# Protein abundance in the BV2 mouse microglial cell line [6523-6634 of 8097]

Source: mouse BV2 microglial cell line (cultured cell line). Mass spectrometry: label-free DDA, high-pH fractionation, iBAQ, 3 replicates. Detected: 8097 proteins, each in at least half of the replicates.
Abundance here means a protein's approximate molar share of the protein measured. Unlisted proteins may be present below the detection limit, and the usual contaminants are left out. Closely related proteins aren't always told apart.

{"rank": 6523, "gene name": "Gbgt1", "protein id": "Q8VI38", "protein": "Globoside alpha-1,3-N-acetylgalactosaminyltransferase 1", "share (ppm)": 1.4}
{"rank": 6524, "gene name": "Bpgm", "protein id": "P15327", "protein": "Bisphosphoglycerate mutase", "share (ppm)": 1.4}
{"rank": 6525, "gene name": "Trim21", "protein id": "Q62191", "protein": "E3 ubiquitin-protein ligase TRIM21", "share (ppm)": 1.4}
{"rank": 6526, "gene name": "Fam89b", "protein id": "Q9QUI1", "protein": "Leucine repeat adapter protein 25", "share (ppm)": 1.4}
{"rank": 6527, "gene name": "Taf7", "protein id": "Q9R1C0", "protein": "Transcription initiation factor TFIID subunit 7", "share (ppm)": 1.4}
{"rank": 6528, "gene name": "Pomt2", "protein id": "Q8BGQ4", "protein": "Protein O-mannosyl-transferase 2", "share (ppm)": 1.4}
{"rank": 6529, "gene name": "Ccdc92", "protein id": "Q8VDN4", "protein": "Coiled-coil domain-containing protein 92", "share (ppm)": 1.4}
{"rank": 6530, "gene name": "Asnsd1", "protein id": "Q8BFS9", "protein": "Asparagine synthetase domain-containing protein 1", "share (ppm)": 1.4}
{"rank": 6531, "gene name": "Rreb1", "protein id": "Q3UH06", "protein": "Ras-responsive element-binding protein 1", "share (ppm)": 1.4}
{"rank": 6532, "gene name": "Zfx", "protein id": "P17012", "protein": "Zinc finger X-chromosomal protein", "share (ppm)": 1.4}
{"rank": 6533, "gene name": "Rbm12b2", "protein id": "Q66JV4", "protein": "RNA-binding protein 12B-B", "share (ppm)": 1.4}
{"rank": 6534, "gene name": "Myo10", "protein id": "F8VQB6", "protein": "Unconventional myosin-X", "share (ppm)": 1.4}
{"rank": 6535, "gene name": "Akap11", "protein id": "E9Q777", "protein": "A kinase anchor protein 11", "share (ppm)": 1.4}
{"rank": 6536, "gene name": "Mib2", "protein id": "Q8R516", "protein": "E3 ubiquitin-protein ligase MIB2", "share (ppm)": 1.4}
{"rank": 6537, "gene name": "Ccdc91", "protein id": "Q9D8L5", "protein": "Coiled-coil domain-containing protein 91", "share (ppm)": 1.3}
{"rank": 6538, "gene name": "Slc20a1", "protein id": "Q61609", "protein": "Sodium-dependent phosphate transporter 1", "share (ppm)": 1.3}
{"rank": 6539, "gene name": "Cd22", "protein id": "P35329", "protein": "B-cell receptor CD22", "share (ppm)": 1.3}
{"rank": 6540, "gene name": "Siva1", "protein id": "O54926", "protein": "Apoptosis regulatory protein Siva", "share (ppm)": 1.3}
{"rank": 6541, "gene name": "Tp53", "protein id": "P02340", "protein": "Cellular tumor antigen p53", "share (ppm)": 1.3}
{"rank": 6542, "gene name": "Ep300", "protein id": "B2RWS6", "protein": "Histone acetyltransferase p300", "share (ppm)": 1.3}
{"rank": 6543, "gene name": "Rnf130", "protein id": "Q8VEM1", "protein": "E3 ubiquitin-protein ligase RNF130", "share (ppm)": 1.3}
{"rank": 6544, "gene name": "Ttc21b", "protein id": "Q0HA38", "protein": "Tetratricopeptide repeat protein 21B", "share (ppm)": 1.3}
{"rank": 6545, "gene name": "Tti1", "protein id": "Q91V83", "protein": "TELO2-interacting protein 1 homolog", "share (ppm)": 1.3}
{"rank": 6546, "gene name": "Gtpbp2", "protein id": "Q3UJK4", "protein": "GTP-binding protein 2", "share (ppm)": 1.3}
{"rank": 6547, "gene name": "Ccnd1", "protein id": "P25322", "protein": "G1/S-specific cyclin-D1", "share (ppm)": 1.3}
{"rank": 6548, "gene name": "Nudt13", "protein id": "Q8JZU0", "protein": "NAD(P)H pyrophosphatase NUDT13, mitochondrial", "share (ppm)": 1.3}
{"rank": 6549, "gene name": "Cdca7l", "protein id": "Q922M5", "protein": "Cell division cycle-associated 7-like protein", "share (ppm)": 1.3}
{"rank": 6550, "gene name": "Zdhhc17", "protein id": "Q80TN5", "protein": "Palmitoyltransferase ZDHHC17", "share (ppm)": 1.3}
{"rank": 6551, "gene name": "Ophn1", "protein id": "Q99J31", "protein": "Oligophrenin-1", "share (ppm)": 1.3}
{"rank": 6552, "gene name": "Nab1", "protein id": "Q61122", "protein": "NGFI-A-binding protein 1", "share (ppm)": 1.3}
{"rank": 6553, "gene name": "St6gal1", "protein id": "Q64685", "protein": "Beta-galactoside alpha-2,6-sialyltransferase 1", "share (ppm)": 1.3}
{"rank": 6554, "gene name": "Aplp2", "protein id": "Q06335", "protein": "Amyloid beta precursor like protein 2", "share (ppm)": 1.3}
{"rank": 6555, "gene name": "Clec5a", "protein id": "Q9R007", "protein": "C-type lectin domain family 5 member A", "share (ppm)": 1.3}
{"rank": 6556, "gene name": "Cnksr3", "protein id": "Q8BMA3", "protein": "Connector enhancer of kinase suppressor of ras 3", "share (ppm)": 1.3}
{"rank": 6557, "gene name": "Vhl", "protein id": "P40338", "protein": "von Hippel-Lindau disease tumor suppressor", "share (ppm)": 1.3}
{"rank": 6558, "gene name": "Mybl2", "protein id": "P48972", "protein": "Myb-related protein B", "share (ppm)": 1.3}
{"rank": 6559, "gene name": "Dst", "protein id": "Q91ZU6", "protein": "Dystonin", "share (ppm)": 1.3}
{"rank": 6560, "gene name": "Fastkd1", "protein id": "Q6DI86", "protein": "FAST kinase domain-containing protein 1, mitochondrial", "share (ppm)": 1.3}
{"rank": 6561, "gene name": "Traf7", "protein id": "Q922B6", "protein": "E3 ubiquitin-protein ligase TRAF7", "share (ppm)": 1.3}
{"rank": 6562, "gene name": "Dhdds", "protein id": "Q99KU1", "protein": "Dehydrodolichyl diphosphate synthase complex subunit Dhdds", "share (ppm)": 1.3}
{"rank": 6563, "gene name": "Ctif", "protein id": "Q6PEE2", "protein": "CBP80/20-dependent translation initiation factor", "share (ppm)": 1.3}
{"rank": 6564, "gene name": "Foxo3", "protein id": "Q9WVH4", "protein": "Forkhead box protein O3", "share (ppm)": 1.3}
{"rank": 6565, "gene name": "Plscr3", "protein id": "Q9JIZ9", "protein": "Phospholipid scramblase 3", "share (ppm)": 1.3}
{"rank": 6566, "gene name": "Smarca2", "protein id": "Q6DIC0", "protein": "SWI/SNF-related matrix-associated actin-dependent regulator of chromatin subfamily A member 2", "share (ppm)": 1.3}
{"rank": 6567, "gene name": "Lrrc42", "protein id": "Q8R2U7", "protein": "Leucine-rich repeat-containing protein 42", "share (ppm)": 1.3}
{"rank": 6568, "gene name": "Pstpip2", "protein id": "Q99M15", "protein": "Proline-serine-threonine phosphatase-interacting protein 2", "share (ppm)": 1.3}
{"rank": 6569, "gene name": "Mettl17", "protein id": "Q3U2U7", "protein": "Ribosome assembly protein METTL17, mitochondrial", "share (ppm)": 1.3}
{"rank": 6570, "gene name": "Capn15", "protein id": "Q9JLG8", "protein": "Calpain-15", "share (ppm)": 1.3}
{"rank": 6571, "gene name": "C3ar1", "protein id": "O09047", "protein": "C3a anaphylatoxin chemotactic receptor", "share (ppm)": 1.3}
{"rank": 6572, "gene name": "Timm10b", "protein id": "Q9WV96", "protein": "Mitochondrial import inner membrane translocase subunit Tim10 B", "share (ppm)": 1.3}
{"rank": 6573, "gene name": "Them4", "protein id": "Q3UUI3", "protein": "Acyl-coenzyme A thioesterase THEM4", "share (ppm)": 1.3}
{"rank": 6574, "gene name": "Actr3b", "protein id": "Q641P0", "protein": "Actin-related protein 3B", "share (ppm)": 1.3}
{"rank": 6575, "gene name": "Amd1/Amd2", "protein id": "P0DMN7", "protein": "S-adenosylmethionine decarboxylase proenzyme 1", "share (ppm)": 1.3}
{"rank": 6576, "gene name": "Lysmd2", "protein id": "Q9D7V2", "protein": "LysM and putative peptidoglycan-binding domain-containing protein 2", "share (ppm)": 1.3}
{"rank": 6577, "gene name": "Tnfrsf1b", "protein id": "P25119", "protein": "Tumor necrosis factor receptor superfamily member 1B", "share (ppm)": 1.3}
{"rank": 6578, "gene name": "Ctdsp1", "protein id": "P58466", "protein": "Carboxy-terminal domain RNA polymerase II polypeptide A small phosphatase 1", "share (ppm)": 1.3}
{"rank": 6579, "gene name": "rp9", "protein id": "P97762", "protein": "Retinitis pigmentosa 9 protein homolog", "share (ppm)": 1.3}
{"rank": 6580, "gene name": "Tuft1", "protein id": "O08970", "protein": "Tuftelin", "share (ppm)": 1.3}
{"rank": 6581, "gene name": "Bcl7c", "protein id": "O08664", "protein": "B-cell CLL/lymphoma 7 protein family member C", "share (ppm)": 1.3}
{"rank": 6582, "gene name": "Nfic", "protein id": "P70255", "protein": "Nuclear factor 1 C-type", "share (ppm)": 1.3}
{"rank": 6583, "gene name": "Aifm3", "protein id": "Q3TY86", "protein": "Apoptosis-inducing factor 3", "share (ppm)": 1.3}
{"rank": 6584, "gene name": "Stk38l", "protein id": "Q7TSE6", "protein": "Serine/threonine-protein kinase 38-like", "share (ppm)": 1.3}
{"rank": 6585, "gene name": "Snph", "protein id": "Q80U23", "protein": "Syntaphilin", "share (ppm)": 1.3}
{"rank": 6586, "gene name": "St3gal2", "protein id": "Q11204", "protein": "CMP-N-acetylneuraminate-beta-galactosamide-alpha-2,3-sialyltransferase 2", "share (ppm)": 1.3}
{"rank": 6587, "gene name": "Fgd6", "protein id": "Q69ZL1", "protein": "FYVE, RhoGEF and PH domain-containing protein 6", "share (ppm)": 1.3}
{"rank": 6588, "gene name": "Pde8a", "protein id": "O88502", "protein": "High affinity cAMP-specific and IBMX-insensitive 3',5'-cyclic phosphodiesterase 8A", "share (ppm)": 1.3}
{"rank": 6589, "gene name": "Cd101", "protein id": "A8E0Y8", "protein": "Immunoglobulin superfamily member 2", "share (ppm)": 1.3}
{"rank": 6590, "gene name": "Kdm8", "protein id": "Q9CXT6", "protein": "Bifunctional peptidase and arginyl-hydroxylase JMJD5", "share (ppm)": 1.3}
{"rank": 6591, "gene name": "Pigm", "protein id": "Q8C2R7", "protein": "GPI alpha-1,4-mannosyltransferase I, catalytic subunit", "share (ppm)": 1.3}
{"rank": 6592, "gene name": "Znhit1", "protein id": "Q8R331", "protein": "Zinc finger HIT domain-containing protein 1", "share (ppm)": 1.3}
{"rank": 6593, "gene name": "Cdk5rap1", "protein id": "Q8BTW8", "protein": "Mitochondrial tRNA methylthiotransferase CDK5RAP1", "share (ppm)": 1.3}
{"rank": 6594, "gene name": "Cd33", "protein id": "Q63994", "protein": "Myeloid cell surface antigen CD33", "share (ppm)": 1.3}
{"rank": 6595, "gene name": "Nsd2", "protein id": "Q8BVE8", "protein": "Histone-lysine N-methyltransferase NSD2", "share (ppm)": 1.3}
{"rank": 6596, "gene name": "Slc8a1", "protein id": "P70414", "protein": "Sodium/calcium exchanger 1", "share (ppm)": 1.3}
{"rank": 6597, "gene name": "Clcn6", "protein id": "O35454", "protein": "H(+)/Cl(-) exchange transporter 6", "share (ppm)": 1.3}
{"rank": 6598, "gene name": "Klf13", "protein id": "Q9JJZ6", "protein": "Krueppel-like factor 13", "share (ppm)": 1.3}
{"rank": 6599, "gene name": "Tcn2", "protein id": "O88968", "protein": "Transcobalamin-2", "share (ppm)": 1.3}
{"rank": 6600, "gene name": "Ifi211", "protein id": "P0DOV1", "protein": "Interferon-activable protein 211", "share (ppm)": 1.3}
{"rank": 6601, "gene name": "Fam114a1", "protein id": "Q9D281", "protein": "Protein Noxp20", "share (ppm)": 1.3}
{"rank": 6602, "gene name": "Blzf1", "protein id": "Q8R2X8", "protein": "Golgin-45", "share (ppm)": 1.3}
{"rank": 6603, "gene name": "Pde4dip", "protein id": "Q80YT7", "protein": "Myomegalin", "share (ppm)": 1.3}
{"rank": 6604, "gene name": "Socs6", "protein id": "Q9JLY0", "protein": "Suppressor of cytokine signaling 6", "share (ppm)": 1.3}
{"rank": 6605, "gene name": "Pole2", "protein id": "O54956", "protein": "DNA polymerase epsilon subunit 2", "share (ppm)": 1.3}
{"rank": 6606, "gene name": "Atf6b", "protein id": "O35451", "protein": "Cyclic AMP-dependent transcription factor ATF-6 beta", "share (ppm)": 1.3}
{"rank": 6607, "gene name": "Gstt2", "protein id": "Q61133", "protein": "Glutathione S-transferase theta-2", "share (ppm)": 1.3}
{"rank": 6608, "gene name": "Tbc1d22b", "protein id": "Q80VE5", "protein": "TBC1 domain family, member 22B", "share (ppm)": 1.3}
{"rank": 6609, "gene name": "Rbm43", "protein id": "Q99J64", "protein": "RNA-binding protein 43", "share (ppm)": 1.3}
{"rank": 6610, "gene name": "Cdc14b", "protein id": "Q6PFY9", "protein": "Dual specificity protein phosphatase CDC14B", "share (ppm)": 1.2}
{"rank": 6611, "gene name": "Glipr1", "protein id": "Q9CWG1", "protein": "Glioma pathogenesis-related protein 1", "share (ppm)": 1.2}
{"rank": 6612, "gene name": "Tmem50b", "protein id": "Q9D1X9", "protein": "Transmembrane protein 50B", "share (ppm)": 1.2}
{"rank": 6613, "gene name": "Ints6l", "protein id": "Q8BND4", "protein": "Integrator complex subunit 6-like", "share (ppm)": 1.2}
{"rank": 6614, "gene name": "Fam135a", "protein id": "Q6NS59", "protein": "Protein FAM135A", "share (ppm)": 1.2}
{"rank": 6615, "gene name": "Sat1", "protein id": "P48026", "protein": "Diamine acetyltransferase 1", "share (ppm)": 1.2}
{"rank": 6616, "gene name": "Nol4l", "protein id": "Q6DIB4", "protein": "Nucleolar protein 4-like", "share (ppm)": 1.2}
{"rank": 6617, "gene name": "Arhgap27", "protein id": "A2AB59", "protein": "Rho GTPase-activating protein 27", "share (ppm)": 1.2}
{"rank": 6618, "gene name": "Mlxip", "protein id": "Q2VPU4", "protein": "MLX-interacting protein", "share (ppm)": 1.2}
{"rank": 6619, "gene name": "Klhdc10", "protein id": "Q6PAR0", "protein": "Kelch domain-containing protein 10", "share (ppm)": 1.2}
{"rank": 6620, "gene name": "Gid4", "protein id": "Q9CPY6", "protein": "Glucose-induced degradation protein 4 homolog", "share (ppm)": 1.2}
{"rank": 6621, "gene name": "Tnfaip3", "protein id": "Q60769", "protein": "Tumor necrosis factor alpha-induced protein 3", "share (ppm)": 1.2}
{"rank": 6622, "gene name": "Nr2c2", "protein id": "P49117", "protein": "Nuclear receptor subfamily 2 group C member 2", "share (ppm)": 1.2}
{"rank": 6623, "gene name": "Tia1", "protein id": "P52912", "protein": "Cytotoxic granule associated RNA binding protein TIA1", "share (ppm)": 1.2}
{"rank": 6624, "gene name": "Nav2", "protein id": "V9GXT3", "protein": "Neuron navigator 2", "share (ppm)": 1.2}
{"rank": 6625, "gene name": "Dus4l", "protein id": "Q32M08", "protein": "tRNA-dihydrouridine(20a/20b) synthase [NAD(P)+]-like", "share (ppm)": 1.2}
{"rank": 6626, "gene name": "Bach1", "protein id": "P97302", "protein": "Transcription regulator protein BACH1", "share (ppm)": 1.2}
{"rank": 6627, "gene name": "Arid4a", "protein id": "F8VPQ2", "protein": "AT-rich interactive domain-containing protein 4A", "share (ppm)": 1.2}
{"rank": 6628, "gene name": "Gna15", "protein id": "P30678", "protein": "Guanine nucleotide-binding protein subunit alpha-15", "share (ppm)": 1.2}
{"rank": 6629, "gene name": "Ift52", "protein id": "Q62559", "protein": "Intraflagellar transport protein 52 homolog", "share (ppm)": 1.2}
{"rank": 6630, "gene name": "Abhd17c", "protein id": "Q8VCV1", "protein": "Alpha/beta hydrolase domain-containing protein 17C", "share (ppm)": 1.2}
{"rank": 6631, "gene name": "Suox", "protein id": "Q8R086", "protein": "Sulfite oxidase, mitochondrial", "share (ppm)": 1.2}
{"rank": 6632, "gene name": "Prkag2", "protein id": "Q91WG5", "protein": "5'-AMP-activated protein kinase subunit gamma-2", "share (ppm)": 1.2}
{"rank": 6633, "gene name": "Zbtb7a", "protein id": "O88939", "protein": "Zinc finger and BTB domain-containing protein 7A", "share (ppm)": 1.2}
{"rank": 6634, "gene name": "Dhx58", "protein id": "Q99J87", "protein": "ATP-dependent RNA helicase DHX58", "share (ppm)": 1.2}